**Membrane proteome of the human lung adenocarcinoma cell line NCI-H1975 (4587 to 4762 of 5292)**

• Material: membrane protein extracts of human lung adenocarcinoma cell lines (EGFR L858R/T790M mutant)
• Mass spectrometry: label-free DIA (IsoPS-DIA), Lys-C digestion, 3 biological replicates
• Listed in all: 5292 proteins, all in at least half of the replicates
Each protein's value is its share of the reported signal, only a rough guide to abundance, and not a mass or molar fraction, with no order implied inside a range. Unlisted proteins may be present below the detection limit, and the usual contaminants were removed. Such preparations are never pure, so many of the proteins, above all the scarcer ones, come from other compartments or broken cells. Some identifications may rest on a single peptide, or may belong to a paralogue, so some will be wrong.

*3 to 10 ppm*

| Gene | Accession | Protein name | Known location |
| --- | --- | --- | --- |
| AASDHPPT | Q9NRN7 | L-aminoadipate-semialdehyde dehydrogenase-phosphopantetheinyl transferase | cytoplasm and cytosol |
| ABCC2 | Q92887 | ATP-binding cassette sub-family C member 2 | apical cell membrane |
| ACVR2A | P27037 | Activin receptor type-2A | cell membrane |
| AGO3/AGO4/AGO2/… | Q9H9G7 | Protein argonaute-3 | cytoplasm and p-body |
| ALAS1 | P13196 | 5-aminolevulinate synthase, non-specific, mitochondrial | mitochondrion |
| ALDH1L2 | Q3SY69 | Mitochondrial 10-formyltetrahydrofolate dehydrogenase | mitochondrion |
| ANAPC5 | Q9UJX4 | Anaphase-promoting complex subunit 5 | nucleus and cytoplasm |
| ARHGAP32 | A7KAX9 | Rho GTPase-activating protein 32 | postsynaptic density and cell projection |
| ARL6IP1 | Q15041 | ADP-ribosylation factor-like protein 6-interacting protein 1 | endomembrane system and endoplasmic reticulum |
| ARMC8 | Q8IUR7 | Armadillo repeat-containing protein 8 | nucleus and cytoplasm |
| ATP10D | Q9P241 | Phospholipid-transporting ATPase VD | cell membrane and endoplasmic reticulum |
| ATP13A2 | Q9NQ11 | Polyamine-transporting ATPase 13A2 | lysosome and late endosome membrane |
| ATP13A4 | Q4VNC1 | Probable cation-transporting ATPase 13A4 | early endosome membrane and late endosome membrane |
| C18orf32 | Q8TCD1 | UPF0729 protein C18orf32 | endoplasmic reticulum and lipid droplet |
| CACTIN | Q8WUQ7 | Splicing factor Cactin | nucleus and cytoplasm |
| CCDC18 | Q5T9S5 | Coiled-coil domain-containing protein 18 | cytoplasm and cytoskeleton |
| CDC16 | Q13042 | Cell division cycle protein 16 homolog | cytoplasm and cytoskeleton |
| CDYL | Q9Y232 | Chromodomain Y-like protein | nucleus and chromosome |
| CEBPB | P17676 | CCAAT/enhancer-binding protein beta | nucleus and cytoplasm |
| CEP170B | Q9Y4F5 | Centrosomal protein of 170 kDa protein B | cytoplasm and cytoskeleton |
| CERT1 | Q9Y5P4 | Ceramide transfer protein | cytoplasm and Golgi |
| CHDH | Q8NE62 | Choline dehydrogenase, mitochondrial | mitochondrion |
| CLPB | Q9H078 | Mitochondrial disaggregase | mitochondrion |
| COASY | Q13057 | Bifunctional coenzyme A synthase | cytoplasm and mitochondrion |
| COX16 | Q9P0S2 | Cytochrome c oxidase assembly protein COX16 homolog, mitochondrial | mitochondrion |
| CTAGE9 | A4FU28 | cTAGE family member 9 | membrane |
| CTSC | P53634 | Dipeptidyl peptidase 1 | lysosome |
| CTSH | P09668 | Pro-cathepsin H | lysosome |
| CTSL | P07711 | Procathepsin L | lysosome and apical cell membrane |
| CYB561A3 | Q8NBI2 | Lysosomal membrane ascorbate-dependent ferrireductase CYB561A3 | late endosome membrane and lysosome |
| DCAKD | Q8WVC6 | Dephospho-CoA kinase domain-containing protein |  |
| DCTN5 | Q9BTE1 | Dynactin subunit 5 | cytoplasm and cytoskeleton |
| DHRSX | Q8N5I4 | Polyprenol dehydrogenase | lipid droplet and secreted |
| DNAJC25 | Q9H1X3 | DnaJ homolog subfamily C member 25 | membrane |
| DNAJC3 | Q13217 | DnaJ homolog subfamily C member 3 | endoplasmic reticulum |
| DYNLT1 | P63172 | Dynein light chain Tctex-type 1 | Golgi and cytoplasm |
| ENTPD4 | Q9Y227 | Ectonucleoside triphosphate diphosphohydrolase 4 | cytoplasmic vesicle and autophagosome membrane |
| EP400 | Q96L91 | E1A-binding protein p400 | nucleus |
| EPHA1 | P21709 | Ephrin type-A receptor 1 | cell membrane |
| ERLEC1 | Q96DZ1 | Endoplasmic reticulum lectin 1 | endoplasmic reticulum |
| ESAM | Q96AP7 | Endothelial cell-selective adhesion molecule | cell junction and adherens junction |
| EXO1 | Q9UQ84 | Exonuclease 1 | nucleus |
| FAAH | O00519 | Fatty-acid amide hydrolase 1 | endomembrane system and cytoplasm |
| FAHD2B/FAHD2A | Q6P2I3 | Oxaloacetate tautomerase FAHD2B, mitochondrial | mitochondrion |
| FAM171A2 | A8MVW0 | Protein FAM171A2 | membrane |
| FAM171B | Q6P995 | Protein FAM171B | cytoplasmic granule and membrane |
| FAP | Q12884 | Prolyl endopeptidase FAP | cell surface and cell membrane |
| FBXL20 | Q96IG2 | F-box/LRR-repeat protein 20 | cytoplasm |
| FECH | P22830 | Ferrochelatase, mitochondrial | mitochondrion |
| FHIP1B | Q8N612 | FHF complex subunit HOOK-interacting protein 1B |  |
| FOXRED1 | Q96CU9 | FAD-dependent oxidoreductase domain-containing protein 1 | mitochondrion |
| FZD1 | Q9UP38 | Frizzled-1 | cell membrane |
| GCNT2 | Q8N0V5 | N-acetyllactosaminide beta-1,6-N-acetylglucosaminyl-transferase | Golgi |
| GINM1 | Q9NU53 | Glycoprotein integral membrane protein 1 | membrane |
| GIT1 | Q9Y2X7 | ARF GTPase-activating protein GIT1 | cytoplasm and synapse |
| GLO1 | Q04760 | Lactoylglutathione lyase |  |
| GRAMD1A | Q96CP6 | Protein Aster-A | endoplasmic reticulum and cell membrane |
| GTPBP8 | Q8N3Z3 | GTP-binding protein 8 |  |
| HEATR5B | Q9P2D3 | HEAT repeat-containing protein 5B | cytoplasm and perinuclear region |
| HEXA-AS1 | Q9H8Q6 | Putative uncharacterized protein encoded by HEXA-AS1 |  |
| HIBCH | Q6NVY1 | 3-hydroxyisobutyryl-CoA hydrolase, mitochondrial | mitochondrion |
| HMGN1 | P05114 | Non-histone chromosomal protein HMG-14 | nucleus and cytoplasm |
| HPS5 | Q9UPZ3 | BLOC-2 complex member HPS5 | cytoplasm and cytosol |
| HSPA13 | P48723 | Heat shock 70 kDa protein 13 | microsome and endoplasmic reticulum |
| IFITM10 | A6NMD0 | Interferon-induced transmembrane protein 10 | cell membrane |
| INO80 | Q9ULG1 | Chromatin-remodeling ATPase INO80 | cytoplasm and nucleus |
| INTS15 | Q96N11 | Integrator complex subunit 15 | nucleus and chromosome |
| INTS6 | Q9UL03 | Integrator complex subunit 6 | nucleus and chromosome |
| ITPR2 | Q14571 | Inositol 1,4,5-trisphosphate-gated calcium channel ITPR2 | endoplasmic reticulum and cytoplasmic vesicle |
| ITPRID2 | P28290 | Protein ITPRID2 | cytoplasm |
| KDELR3 | O43731 | ER lumen protein-retaining receptor 3 | endoplasmic reticulum and Golgi |
| KIF13B | Q9NQT8 | Kinesin-like protein KIF13B | cytoplasm and cytoskeleton |
| KYAT3 | Q6YP21 | Kynurenine--oxoglutarate transaminase 3 |  |
| LDAH | Q9H6V9 | Lipid droplet-associated hydrolase | lipid droplet and endoplasmic reticulum |
| LIMK2 | P53671 | LIM domain kinase 2 | cytoplasm and cytoskeleton |
| LRP8 | Q14114 | Low-density lipoprotein receptor-related protein 8 | cell membrane and secreted |
| LRRTM1 | Q86UE6 | Leucine-rich repeat transmembrane neuronal protein 1 | cell membrane and postsynaptic cell membrane |
| LY6K | Q17RY6 | Lymphocyte antigen 6K | secreted and cytoplasm |
| MACC1 | Q6ZN28 | Metastasis-associated in colon cancer protein 1 | cytoplasm and nucleus |
| METTL17 | Q9H7H0 | Ribosome assembly protein METTL17, mitochondrial | mitochondrion |
| MGME1 | Q9BQP7 | Mitochondrial genome maintenance exonuclease 1 | mitochondrion |
| MICU1 | Q9BPX6 | Calcium uptake protein 1, mitochondrial | mitochondrion |
| MLYCD | O95822 | Malonyl-CoA decarboxylase, mitochondrial | cytoplasm and mitochondrion |
| MNAT1 | P51948 | CDK-activating kinase assembly factor MAT1 | nucleus |
| MOB1B/MOB1A | Q7L9L4 | MOB kinase activator 1B | cytoplasm and nucleus |
| MRPL49 | Q13405 | Large ribosomal subunit protein mL49 | mitochondrion |
| MRPS31 | Q92665 | Small ribosomal subunit protein mS31 | mitochondrion |
| MSI2 | Q96DH6 | RNA-binding protein Musashi homolog 2 | cytoplasm |
| MSMO1 | Q15800 | Methylsterol monooxygenase 1 | endoplasmic reticulum |
| MTX2 | O75431 | Metaxin-2 | mitochondrion |
| MUC16 | Q8WXI7 | Mucin-16 | cell membrane and secreted |
| NAA25 | Q14CX7 | N-alpha-acetyltransferase 25, NatB auxiliary subunit | cytoplasm |
| NABP2 | Q9BQ15 | SOSS complex subunit B1 | nucleus |
| NBEAL1 | Q6ZS30 | Neurobeachin-like protein 1 |  |
| NCOR2 | Q9Y618 | Nuclear receptor corepressor 2 | nucleus |
| NDUFA7 | O95182 | NADH dehydrogenase [ubiquinone] 1 alpha subcomplex subunit 7 | mitochondrion |
| NDUFS6 | O75380 | NADH dehydrogenase [ubiquinone] iron-sulfur protein 6, mitochondrial | mitochondrion |
| NHLRC2 | Q8NBF2 | NHL repeat-containing protein 2 | cytoplasm and cytosol |
| NLRX1 | Q86UT6 | NLR family member X1 | mitochondrion |
| NOS1AP | O75052 | Carboxyl-terminal PDZ ligand of neuronal nitric oxide synthase protein | cell projection and filopodium |
| OASL | Q15646 | 2'-5'-oligoadenylate synthase-like protein | nucleus and nucleolus |
| OCC1 | Q8TAD7 | Overexpressed in colon carcinoma 1 protein |  |
| ORAI2 | Q96SN7 | Protein orai-2 | cell membrane |
| PAXIP1 | Q6ZW49 | PAX-interacting protein 1 | nucleus and chromosome |
| PCDHA4 | Q9UN74 | Protocadherin alpha-4 | cell membrane |
| PCNX3 | Q9H6A9 | Pecanex-like protein 3 | membrane |
| PCYT1A | P49585 | Choline-phosphate cytidylyltransferase A | cytoplasm and cytosol |
| PHIP | Q8WWQ0 | PH-interacting protein | nucleus |
| PIGBOS1 | A0A0B4J2F0 | Protein PIGBOS1 | mitochondrion |
| PIGC | Q92535 | Phosphatidylinositol N-acetylglucosaminyltransferase subunit C | endoplasmic reticulum |
| PIK3R2 | O00459 | Phosphatidylinositol 3-kinase regulatory subunit beta |  |
| PITPNM1 | O00562 | Membrane-associated phosphatidylinositol transfer protein 1 | cytoplasm and Golgi |
| PLCG2 | P16885 | 1-phosphatidylinositol 4,5-bisphosphate phosphodiesterase gamma-2 | membrane raft |
| POLR3F | Q9H1D9 | DNA-directed RNA polymerase III subunit RPC6 | nucleus |
| POP4 | O95707 | Ribonuclease P protein subunit p29 | nucleus and nucleolus |
| PPCS | Q9HAB8 | Phosphopantothenate--cysteine ligase |  |
| PPIL2 | Q13356 | RING-type E3 ubiquitin-protein ligase PPIL2 | nucleus |
| PRAF2 | O60831 | PRA1 family protein 2 | endosome membrane |
| PREP | P48147 | Prolyl endopeptidase | cytoplasm |
| PRXL2C | Q7RTV5 | Peroxiredoxin-like 2C |  |
| PSMD10 | O75832 | 26S proteasome non-ATPase regulatory subunit 10 | cytoplasm and nucleus |
| PTDSS2 | Q9BVG9 | Phosphatidylserine synthase 2 | endoplasmic reticulum |
| PTPN14 | Q15678 | Tyrosine-protein phosphatase non-receptor type 14 | cytoplasm and cytoskeleton |
| RAB11FIP5 | Q9BXF6 | Rab11 family-interacting protein 5 | cytoplasm and recycling endosome membrane |
| RB1 | P06400 | Retinoblastoma-associated protein | nucleus and cytoplasm |
| RELA | Q04206 | Transcription factor p65 | nucleus and cytoplasm |
| RGPD8/RGPD5 | O14715 | RANBP2-like and GRIP domain-containing protein 8 |  |
| RHPN2 | Q8IUC4 | Rhophilin-2 | cytoplasm and perinuclear region |
| RPS29 | P62273 | Small ribosomal subunit protein uS14 | cytoplasm and cytosol |
| RPUSD3 | Q6P087 | Mitochondrial mRNA pseudouridine synthase RPUSD3 | mitochondrion |
| RTF1 | Q92541 | RNA polymerase-associated protein RTF1 homolog | nucleus and nucleoplasm |
| SARG | Q9BW04 | Specifically androgen-regulated gene protein | cytoplasm |
| SBF1 | O95248 | Myotubularin-related protein 5 | cytoplasm and perinuclear region |
| SCARA3 | Q6AZY7 | Scavenger receptor class A member 3 | endoplasmic reticulum and Golgi |
| SELENOS | Q9BQE4 | Selenoprotein S | endoplasmic reticulum and cytoplasm |
| SEMA4D | Q92854 | Semaphorin-4D | cell membrane |
| SEPTIN8 | Q92599 | Septin-8 | cytoplasm and cytoskeleton |
| SERPINB6 | P35237 | Serpin B6 | cytoplasm |
| SLC12A6 | Q9UHW9 | Solute carrier family 12 member 6 | cell membrane and basolateral cell membrane |
| SLC16A9 | Q7RTY1 | Monocarboxylate transporter 9 | cell membrane |
| SLC25A46 | Q96AG3 | Mitochondrial outer membrane protein SLC25A46 | mitochondrion |
| SLC35D2 | Q76EJ3 | Nucleotide sugar transporter SLC35D2 | Golgi |
| SLC9A8 | Q9Y2E8 | Sodium/hydrogen exchanger 8 | Golgi and endosome |
| SLFN13 | Q68D06 | Schlafen family member 13 | cytoplasm |
| SNAP47 | Q5SQN1 | Synaptosomal-associated protein 47 | endomembrane system and cytoplasm |
| STK3 | Q13188 | Serine/threonine-protein kinase 3 | cytoplasm and nucleus |
| STRN | O43815 | Striatin | cytoplasm and membrane |
| SUMF2 | Q8NBJ7 | Inactive C-alpha-formylglycine-generating enzyme 2 | endoplasmic reticulum |
| SURF1 | Q15526 | Surfeit locus protein 1 | mitochondrion |
| SYNJ1 | O43426 | Synaptojanin-1 | cytoplasm and perinuclear region |
| TASP1 | Q9H6P5 | Threonine aspartase 1 |  |
| TBCE | Q15813 | Tubulin-specific chaperone E | cytoplasm and cytoskeleton |
| TDRD9 | Q8NDG6 | ATP-dependent RNA helicase TDRD9 | cytoplasm and nucleus |
| TMEM106A | Q96A25 | Transmembrane protein 106A | cell membrane |
| TMEM161B | Q8NDZ6 | Transmembrane protein 161B | cell membrane |
| TMEM260 | Q9NX78 | Protein O-mannosyl-transferase TMEM260 | endoplasmic reticulum and membrane |
| TMEM40 | Q8WWA1 | Transmembrane protein 40 | membrane |
| TMEM62 | Q0P6H9 | Transmembrane protein 62 | membrane |
| TMX4 | Q9H1E5 | Thioredoxin-related transmembrane protein 4 | nucleus and endoplasmic reticulum |
| TNIK | Q9UKE5 | TRAF2 and NCK-interacting protein kinase | nucleus and cytoplasm |
| TRIP10 | Q15642 | Cdc42-interacting protein 4 | cytoplasm and cytoskeleton |
| TRMT11 | Q7Z4G4 | tRNA (guanine(10)-N(2))-methyltransferase TRMT11 | cytoplasm |
| TTC19 | Q6DKK2 | Tetratricopeptide repeat protein 19, mitochondrial | mitochondrion |
| TTC21B | Q7Z4L5 | Tetratricopeptide repeat protein 21B | cytoplasm and cytoskeleton |
| TULP3 | O75386 | Tubby-related protein 3 | nucleus and cell membrane |
| TXN2 | Q99757 | Thioredoxin, mitochondrial | mitochondrion |
| UBE2C | O00762 | Ubiquitin-conjugating enzyme E2 C |  |
| UGT1A7/UGT1A10/UGT1A8 | Q9HAW7 | UDP-glucuronosyltransferase 1A7 | endoplasmic reticulum |
| USP34 | Q70CQ2 | Ubiquitin carboxyl-terminal hydrolase 34 |  |
| WDR59 | Q6PJI9 | GATOR2 complex protein WDR59 | lysosome |
| YEATS4 | O95619 | YEATS domain-containing protein 4 | nucleus |
| YTHDF1 | Q9BYJ9 | YTH domain-containing family protein 1 | cytoplasm and p-body |
| ZC3H4 | Q9UPT8 | Zinc finger CCCH domain-containing protein 4 | chromosome |
| ZFYVE16 | Q7Z3T8 | Zinc finger FYVE domain-containing protein 16 | cytoplasm and early endosome membrane |
| ZFYVE27 | Q5T4F4 | Protrudin | recycling endosome membrane and endoplasmic reticulum |
| ZNF93 | P35789 | Zinc finger protein 93 | nucleus |